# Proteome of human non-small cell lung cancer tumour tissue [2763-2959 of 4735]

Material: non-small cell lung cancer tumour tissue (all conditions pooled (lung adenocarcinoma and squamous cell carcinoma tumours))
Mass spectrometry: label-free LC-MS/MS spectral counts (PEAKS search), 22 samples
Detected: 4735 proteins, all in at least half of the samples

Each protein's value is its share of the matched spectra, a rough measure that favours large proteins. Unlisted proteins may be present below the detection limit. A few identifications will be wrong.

| rank | gene name | accession | description | abundance (ppm) | seen in |
| --- | --- | --- | --- | --- | --- |
| 2763 | RPL24 | P83731 | Large ribosomal subunit protein eL24 | 72 | 21/22 |
| 2764 | PPIH | O43447 | Peptidyl-prolyl cis-trans isomerase H | 71 | 21/22 |
| 2765 | CLPP | Q16740 | ATP-dependent Clp protease proteolytic subunit, mitochondrial | 71 | 21/22 |
| 2766 | RIPK1 | Q13546 | Receptor-interacting serine/threonine-protein kinase 1 | 71 | 22/22 |
| 2767 | CIAO2B | Q9Y3D0 | Cytosolic iron-sulfur assembly component 2B | 71 | 20/22 |
| 2768 | NUDT9 | Q9BW91 | ADP-ribose pyrophosphatase, mitochondrial | 71 | 21/22 |
| 2769 | SAR1B | Q9Y6B6 | Small COPII coat GTPase SAR1B | 71 | 22/22 |
| 2770 | SLC44A1 | Q8WWI5 | Choline transporter-like protein 1 | 71 | 21/22 |
| 2771 | AARSD1 | Q9BTE6 | Alanyl-tRNA editing protein Aarsd1 | 71 | 19/22 |
| 2772 | COMMD4 | Q9H0A8 | COMM domain-containing protein 4 | 71 | 22/22 |
| 2773 | SCLY | Q96I15 | Selenocysteine lyase | 71 | 22/22 |
| 2774 | STAMBP | O95630 | STAM-binding protein | 71 | 19/22 |
| 2775 | CHIT1 | Q13231 | Chitotriosidase-1 | 71 | 16/22 |
| 2776 | HDDC2 | Q7Z4H3 | 5'-deoxynucleotidase HDDC2 | 71 | 20/22 |
| 2777 | MYADM | Q96S97 | Myeloid-associated differentiation marker | 71 | 22/22 |
| 2778 | CASP6 | P55212 | Caspase-6 | 71 | 18/22 |
| 2779 | PSMD9 | O00233 | 26S proteasome non-ATPase regulatory subunit 9 | 71 | 22/22 |
| 2780 | PEX11B | O96011 | Peroxisomal membrane protein 11B | 71 | 19/22 |
| 2781 | PDCD5 | O14737 | Programmed cell death protein 5 | 71 | 22/22 |
| 2782 | VPS33A | Q96AX1 | Vacuolar protein sorting-associated protein 33A | 71 | 22/22 |
| 2783 | DDX39A | O00148 | ATP-dependent RNA helicase DDX39A | 71 | 20/22 |
| 2784 | SRSF10 | O75494 | Serine/arginine-rich splicing factor 10 | 71 | 21/22 |
| 2785 | LARP7 | Q4G0J3 | La-related protein 7 | 71 | 22/22 |
| 2786 | SMARCC1 | Q92922 | SWI/SNF complex subunit SMARCC1 | 71 | 17/22 |
| 2787 | STRN4 | Q9NRL3 | Striatin-4 | 71 | 22/22 |
| 2788 | GOLGA5 | Q8TBA6 | Golgin subfamily A member 5 | 70 | 21/22 |
| 2789 | REXO2 | Q9Y3B8 | Oligoribonuclease, mitochondrial | 70 | 22/22 |
| 2790 | ZC3H15 | Q8WU90 | Zinc finger CCCH domain-containing protein 15 | 70 | 20/22 |
| 2791 | PRRC2A | P48634 | Protein PRRC2A | 70 | 22/22 |
| 2792 | TCERG1 | O14776 | Transcription elongation regulator 1 | 70 | 20/22 |
| 2793 | GALNT3 | Q14435 | Polypeptide N-acetylgalactosaminyltransferase 3 | 70 | 18/22 |
| 2794 | EXOSC3 | Q9NQT5 | Exosome complex component RRP40 | 70 | 20/22 |
| 2795 | AIF1 | P55008 | Allograft inflammatory factor 1 | 70 | 21/22 |
| 2796 | ECE1 | P42892 | Endothelin-converting enzyme 1 | 70 | 17/22 |
| 2797 | MPDU1 | O75352 | Mannose-P-dolichol utilization defect 1 protein | 70 | 22/22 |
| 2798 | BCAP31 | P51572 | B-cell receptor-associated protein 31 | 70 | 22/22 |
| 2799 | ABR | Q12979 | Active breakpoint cluster region-related protein | 70 | 21/22 |
| 2800 | PKN2 | Q16513 | Serine/threonine-protein kinase N2 | 70 | 19/22 |
| 2801 | RP2 | O75695 | Protein XRP2 | 70 | 22/22 |
| 2802 | IFI30 | P13284 | Gamma-interferon-inducible lysosomal thiol reductase | 70 | 19/22 |
| 2803 | RAB3D/RAB3C | O95716 | Ras-related protein Rab-3D | 70 | 22/22 |
| 2804 | TATDN1 | Q6P1N9 | Deoxyribonuclease TATDN1 | 69 | 17/22 |
| 2805 | CNPY3 | Q9BT09 | Protein canopy homolog 3 | 69 | 22/22 |
| 2806 | EEF1E1 | O43324 | Eukaryotic translation elongation factor 1 epsilon-1 | 69 | 22/22 |
| 2807 | FTO | Q9C0B1 | Alpha-ketoglutarate-dependent dioxygenase FTO | 69 | 21/22 |
| 2808 | GALNT1 | Q10472 | Polypeptide N-acetylgalactosaminyltransferase 1 | 69 | 21/22 |
| 2809 | STXBP1 | P61764 | Syntaxin-binding protein 1 | 69 | 20/22 |
| 2810 | HID1 | Q8IV36 | Protein HID1 | 69 | 21/22 |
| 2811 | RNMT | O43148 | mRNA cap guanine-N(7) methyltransferase | 69 | 22/22 |
| 2812 | PIR | O00625 | Pirin | 69 | 17/22 |
| 2813 | YARS2 | Q9Y2Z4 | Tyrosine--tRNA ligase, mitochondrial | 69 | 21/22 |
| 2814 | COL6A6 | A6NMZ7 | Collagen alpha-6(VI) chain | 69 | 13/22 |
| 2815 | YTHDF3 | Q7Z739 | YTH domain-containing family protein 3 | 69 | 20/22 |
| 2816 | OCIAD2 | Q56VL3 | OCIA domain-containing protein 2 | 69 | 22/22 |
| 2817 | IKBKG | Q9Y6K9 | NF-kappa-B essential modulator | 69 | 22/22 |
| 2818 | TBC1D23 | Q9NUY8 | TBC1 domain family member 23 | 69 | 20/22 |
| 2819 | GRPEL1 | Q9HAV7 | GrpE protein homolog 1, mitochondrial | 69 | 21/22 |
| 2820 | SLC1A5 | Q15758 | Neutral amino acid transporter B(0) | 69 | 22/22 |
| 2821 | TMEM33 | P57088 | Transmembrane protein 33 | 69 | 21/22 |
| 2822 | NDUFA2 | O43678 | NADH dehydrogenase [ubiquinone] 1 alpha subcomplex subunit 2 | 69 | 22/22 |
| 2823 | TBK1 | Q9UHD2 | Serine/threonine-protein kinase TBK1 | 69 | 22/22 |
| 2824 | ERGIC3 | Q9Y282 | Endoplasmic reticulum-Golgi intermediate compartment protein 3 | 69 | 22/22 |
| 2825 | PRXL2A | Q9BRX8 | Peroxiredoxin-like 2A | 69 | 22/22 |
| 2826 | DDX24 | Q9GZR7 | ATP-dependent RNA helicase DDX24 | 69 | 17/22 |
| 2827 | MRPL39 | Q9NYK5 | Large ribosomal subunit protein mL39 | 69 | 19/22 |
| 2828 | SAMD9 | Q5K651 | Sterile alpha motif domain-containing protein 9 | 69 | 20/22 |
| 2829 | UPF2 | Q9HAU5 | Regulator of nonsense transcripts 2 | 69 | 22/22 |
| 2830 | RPL32 | P62910 | Large ribosomal subunit protein eL32 | 69 | 22/22 |
| 2831 | NDUFA11 | Q86Y39 | NADH dehydrogenase [ubiquinone] 1 alpha subcomplex subunit 11 | 69 | 20/22 |
| 2832 | CARMIL1 | Q5VZK9 | F-actin-uncapping protein LRRC16A | 69 | 19/22 |
| 2833 | DUSP23 | Q9BVJ7 | Dual specificity protein phosphatase 23 | 69 | 21/22 |
| 2834 | SNRPC | P09234 | U1 small nuclear ribonucleoprotein C | 69 | 22/22 |
| 2835 | NUP188 | Q5SRE5 | Nucleoporin NUP188 | 68 | 21/22 |
| 2836 | BTN3A3/BTN3A1/BTN3A2 | O00478 | Butyrophilin subfamily 3 member A3 | 68 | 19/22 |
| 2837 | MYO18A | Q92614 | Unconventional myosin-XVIIIa | 68 | 20/22 |
| 2838 | MRPL4 | Q9BYD3 | Large ribosomal subunit protein uL4m | 68 | 21/22 |
| 2839 | GSK3B | P49841 | Glycogen synthase kinase-3 beta | 68 | 21/22 |
| 2840 | RASAL3 | Q86YV0 | RAS protein activator like-3 | 68 | 20/22 |
| 2841 | PTCD3 | Q96EY7 | Small ribosomal subunit protein mS39 | 68 | 21/22 |
| 2842 | BRIX1 | Q8TDN6 | Ribosome biogenesis protein BRX1 homolog | 68 | 22/22 |
| 2843 | SLC25A20 | O43772 | Mitochondrial carnitine/acylcarnitine carrier protein | 68 | 17/22 |
| 2844 | FAM98A | Q8NCA5 | Protein FAM98A | 68 | 20/22 |
| 2845 | PPP2R5E | Q16537 | Serine/threonine-protein phosphatase 2A 56 kDa regulatory subunit epsilon isoform | 68 | 21/22 |
| 2846 | PTK2 | Q05397 | Focal adhesion kinase 1 | 68 | 20/22 |
| 2847 | GOLPH3L | Q9H4A5 | Golgi phosphoprotein 3-like | 68 | 20/22 |
| 2848 | WDR26 | Q9H7D7 | WD repeat-containing protein 26 | 68 | 21/22 |
| 2849 | DENND4C | Q5VZ89 | DENN domain-containing protein 4C | 68 | 17/22 |
| 2850 | BDH1 | Q02338 | D-beta-hydroxybutyrate dehydrogenase, mitochondrial | 68 | 16/22 |
| 2851 | ISG15 | P05161 | Ubiquitin-like protein ISG15 | 68 | 22/22 |
| 2852 | KDM3B | Q7LBC6 | Lysine-specific demethylase 3B | 68 | 21/22 |
| 2853 | SCAF4/SCAF8 | O95104 | SR-related and CTD-associated factor 4 | 68 | 21/22 |
| 2854 | ZC3H4 | Q9UPT8 | Zinc finger CCCH domain-containing protein 4 | 68 | 20/22 |
| 2855 | MAN1B1 | Q9UKM7 | Endoplasmic reticulum mannosyl-oligosaccharide 1,2-alpha-mannosidase | 68 | 22/22 |
| 2856 | F13B | P05160 | Coagulation factor XIII B chain | 68 | 21/22 |
| 2857 | GAMT | Q14353 | Guanidinoacetate N-methyltransferase | 68 | 20/22 |
| 2858 | PPP1CC | P36873 | Serine/threonine-protein phosphatase PP1-gamma catalytic subunit | 68 | 22/22 |
| 2859 | ARPIN | Q7Z6K5 | Arpin | 67 | 22/22 |
| 2860 | PHYHD1 | Q5SRE7 | Phytanoyl-CoA dioxygenase domain-containing protein 1 | 67 | 20/22 |
| 2861 | HMOX1 | P09601 | Heme oxygenase 1 | 67 | 19/22 |
| 2862 | IFIT1 | P09914 | Antiviral innate immune response effector IFIT1 | 67 | 17/22 |
| 2863 | TBC1D2 | Q9BYX2 | TBC1 domain family member 2A | 67 | 20/22 |
| 2864 | POLDIP2 | Q9Y2S7 | Polymerase delta-interacting protein 2 | 67 | 18/22 |
| 2865 | ZC3H14 | Q6PJT7 | Zinc finger CCCH domain-containing protein 14 | 67 | 19/22 |
| 2866 | FYB1 | O15117 | FYN-binding protein 1 | 67 | 21/22 |
| 2867 | LUZP1 | Q86V48 | Leucine zipper protein 1 | 67 | 20/22 |
| 2868 | RELCH | Q9P260 | RAB11-binding protein RELCH | 67 | 21/22 |
| 2869 | RAPH1 | Q70E73 | Ras-associated and pleckstrin homology domains-containing protein 1 | 67 | 21/22 |
| 2870 | BANF1 | O75531 | Barrier-to-autointegration factor | 67 | 21/22 |
| 2871 | HEATR5B | Q9P2D3 | HEAT repeat-containing protein 5B | 67 | 19/22 |
| 2872 | MAN1A1 | P33908 | Mannosyl-oligosaccharide 1,2-alpha-mannosidase IA | 67 | 21/22 |
| 2873 | POLDIP3 | Q9BY77 | Polymerase delta-interacting protein 3 | 67 | 19/22 |
| 2874 | PIP4K2B | P78356 | Phosphatidylinositol 5-phosphate 4-kinase type-2 beta | 67 | 21/22 |
| 2875 | SRSF4 | Q08170 | Serine/arginine-rich splicing factor 4 | 66 | 22/22 |
| 2876 | GNPNAT1 | Q96EK6 | Glucosamine 6-phosphate N-acetyltransferase | 66 | 19/22 |
| 2877 | LYPLAL1 | Q5VWZ2 | Lysophospholipase-like protein 1 | 66 | 19/22 |
| 2878 | DDX60 | Q8IY21 | Probable ATP-dependent RNA helicase DDX60 | 66 | 20/22 |
| 2879 | MRPL46 | Q9H2W6 | Large ribosomal subunit protein mL46 | 66 | 21/22 |
| 2880 | NUDT2 | P50583 | Bis(5'-nucleosyl)-tetraphosphatase [asymmetrical] | 66 | 18/22 |
| 2881 | CBX1 | P83916 | Chromobox protein homolog 1 | 66 | 20/22 |
| 2882 | CAMK1 | Q14012 | Calcium/calmodulin-dependent protein kinase type 1 | 66 | 21/22 |
| 2883 | CTBP2 | P56545 | C-terminal-binding protein 2 | 66 | 21/22 |
| 2884 | ZFR | Q96KR1 | Zinc finger RNA-binding protein | 66 | 17/22 |
| 2885 | CELF1 | Q92879 | CUGBP Elav-like family member 1 | 66 | 21/22 |
| 2886 | PRKAB1 | Q9Y478 | 5'-AMP-activated protein kinase subunit beta-1 | 66 | 18/22 |
| 2887 | NMI | Q13287 | N-myc-interactor | 66 | 18/22 |
| 2888 | CYB5R2 | Q6BCY4 | NADH-cytochrome b5 reductase 2 | 66 | 19/22 |
| 2889 | PIP4K2C | Q8TBX8 | Phosphatidylinositol 5-phosphate 4-kinase type-2 gamma | 65 | 21/22 |
| 2890 | HLA-DPA1 | P20036 | HLA class II histocompatibility antigen, DP alpha 1 chain | 65 | 22/22 |
| 2891 | SEC11A | P67812 | Signal peptidase complex catalytic subunit SEC11A | 65 | 22/22 |
| 2892 | COBLL1 | Q53SF7 | Cordon-bleu protein-like 1 | 65 | 19/22 |
| 2893 | EHHADH | Q08426 | Peroxisomal bifunctional enzyme | 65 | 18/22 |
| 2894 | COG3 | Q96JB2 | Conserved oligomeric Golgi complex subunit 3 | 65 | 18/22 |
| 2895 | SORT1 | Q99523 | Sortilin | 65 | 19/22 |
| 2896 | PFKFB2 | O60825 | 6-phosphofructo-2-kinase/fructose-2,6-bisphosphatase 2 | 65 | 17/22 |
| 2897 | RBM26/RBM27 | Q5T8P6 | RNA-binding protein 26 | 65 | 19/22 |
| 2898 | SLC30A7 | Q8NEW0 | Zinc transporter 7 | 65 | 22/22 |
| 2899 | DCK | P27707 | Deoxycytidine kinase | 65 | 21/22 |
| 2900 | SNCG | O76070 | Gamma-synuclein | 65 | 16/22 |
| 2901 | AKT1 | P31749 | RAC-alpha serine/threonine-protein kinase | 65 | 21/22 |
| 2902 | ATRX | P46100 | Transcriptional regulator ATRX | 64 | 20/22 |
| 2903 | TAX1BP3 | O14907 | Tax1-binding protein 3 | 64 | 22/22 |
| 2904 | GMPR2 | Q9P2T1 | GMP reductase 2 | 64 | 22/22 |
| 2905 | TRMT1L | Q7Z2T5 | tRNA (guanine(27)-N(2))-dimethyltransferase | 64 | 17/22 |
| 2906 | SNRPD2 | P62316 | Small nuclear ribonucleoprotein Sm D2 | 64 | 21/22 |
| 2907 | XPNPEP3 | Q9NQH7 | Xaa-Pro aminopeptidase 3 | 64 | 21/22 |
| 2908 | GIMAP8 | Q8ND71 | GTPase IMAP family member 8 | 64 | 22/22 |
| 2909 | FXN | Q16595 | Frataxin, mitochondrial | 64 | 20/22 |
| 2910 | CMPK2 | Q5EBM0 | UMP-CMP kinase 2, mitochondrial | 64 | 18/22 |
| 2911 | COMMD2 | Q86X83 | COMM domain-containing protein 2 | 64 | 21/22 |
| 2912 | MT-ND4 | P03905 | NADH-ubiquinone oxidoreductase chain 4 | 64 | 19/22 |
| 2913 | GOLIM4 | O00461 | Golgi integral membrane protein 4 | 64 | 22/22 |
| 2914 | DBR1 | Q9UK59 | Lariat debranching enzyme | 64 | 21/22 |
| 2915 | DHX29 | Q7Z478 | ATP-dependent RNA helicase DHX29 | 64 | 22/22 |
| 2916 | HSPA4L | O95757 | Heat shock 70 kDa protein 4L | 64 | 16/22 |
| 2917 | CLIP2 | Q9UDT6 | CAP-Gly domain-containing linker protein 2 | 64 | 22/22 |
| 2918 | FN3KRP | Q9HA64 | Ketosamine-3-kinase | 64 | 20/22 |
| 2919 | UBFD1 | O14562 | Ubiquitin domain-containing protein UBFD1 | 64 | 18/22 |
| 2920 | IFITM3 | Q01628 | Interferon-induced transmembrane protein 3 | 64 | 20/22 |
| 2921 | IRF2BPL | Q9H1B7 | Probable E3 ubiquitin-protein ligase IRF2BPL | 64 | 22/22 |
| 2922 | TRNT1 | Q96Q11 | CCA tRNA nucleotidyltransferase 1, mitochondrial | 64 | 22/22 |
| 2923 | STEAP4 | Q687X5 | Metalloreductase STEAP4 | 64 | 15/22 |
| 2924 | REEP5 | Q00765 | Receptor expression-enhancing protein 5 | 63 | 22/22 |
| 2925 | UBE2Z | Q9H832 | Ubiquitin-conjugating enzyme E2 Z | 63 | 19/22 |
| 2926 | GRK2 | P25098 | Beta-adrenergic receptor kinase 1 | 63 | 19/22 |
| 2927 | MRPL50 | Q8N5N7 | Large ribosomal subunit protein mL50 | 63 | 20/22 |
| 2928 | PREPL | Q4J6C6 | Prolyl endopeptidase-like | 63 | 20/22 |
| 2929 | THEM6 | Q8WUY1 | Protein THEM6 | 63 | 21/22 |
| 2930 | ABHD11 | Q8NFV4 | sn-1-specific diacylglycerol lipase ABHD11 | 63 | 17/22 |
| 2931 | SPTLC2 | O15270 | Serine palmitoyltransferase 2 | 63 | 18/22 |
| 2932 | POLR2H | P52434 | DNA-directed RNA polymerases I, II, and III subunit RPABC3 | 63 | 22/22 |
| 2933 | BPGM | P07738 | Bisphosphoglycerate mutase | 63 | 19/22 |
| 2934 | SYNJ2BP | P57105 | Synaptojanin-2-binding protein | 63 | 19/22 |
| 2935 | RBM42 | Q9BTD8 | RNA-binding protein 42 | 63 | 20/22 |
| 2936 | IGKV4-1 | P06312 | Immunoglobulin kappa variable 4-1 | 63 | 21/22 |
| 2937 | PES1 | O00541 | Pescadillo homolog | 63 | 22/22 |
| 2938 | MRPS7 | Q9Y2R9 | Small ribosomal subunit protein uS7m | 63 | 22/22 |
| 2939 | TIMM13 | Q9Y5L4 | Mitochondrial import inner membrane translocase subunit Tim13 | 63 | 22/22 |
| 2940 | HDHD2 | Q9H0R4 | Haloacid dehalogenase-like hydrolase domain-containing protein 2 | 63 | 22/22 |
| 2941 | CARS2 | Q9HA77 | Probable cysteine--tRNA ligase, mitochondrial | 63 | 19/22 |
| 2942 | CADM1 | Q9BY67 | Cell adhesion molecule 1 | 63 | 18/22 |
| 2943 | AASDHPPT | Q9NRN7 | L-aminoadipate-semialdehyde dehydrogenase-phosphopantetheinyl transferase | 63 | 21/22 |
| 2944 | MRPL49 | Q13405 | Large ribosomal subunit protein mL49 | 63 | 22/22 |
| 2945 | FNTB | P49356 | Protein farnesyltransferase subunit beta | 63 | 21/22 |
| 2946 | CLNS1A | P54105 | Methylosome subunit pICln | 63 | 21/22 |
| 2947 | NUMB | P49757 | Protein numb homolog | 63 | 19/22 |
| 2948 | HMBS | P08397 | Porphobilinogen deaminase | 63 | 22/22 |
| 2949 | NUP43 | Q8NFH3 | Nucleoporin Nup43 | 63 | 19/22 |
| 2950 | MICAL2 | O94851 | [F-actin]-monooxygenase MICAL2 | 63 | 20/22 |
| 2951 | LGALS9 | O00182 | Galectin-9 | 63 | 16/22 |
| 2952 | QPRT | Q15274 | Nicotinate-nucleotide pyrophosphorylase [carboxylating] | 63 | 19/22 |
| 2953 | CDH13 | P55290 | Cadherin-13 | 62 | 18/22 |
| 2954 | ZNF207 | O43670 | BUB3-interacting and GLEBS motif-containing protein ZNF207 | 62 | 22/22 |
| 2955 | RPS28 | P62857 | Small ribosomal subunit protein eS28 | 62 | 21/22 |
| 2956 | NUDT16 | Q96DE0 | U8 snoRNA-decapping enzyme | 62 | 21/22 |
| 2957 | MECP2 | P51608 | Methyl-CpG-binding protein 2 | 62 | 21/22 |
| 2958 | POP1 | Q99575 | Ribonucleases P/MRP protein subunit POP1 | 62 | 22/22 |
| 2959 | ESRP1 | Q6NXG1 | Epithelial splicing regulatory protein 1 | 62 | 17/22 |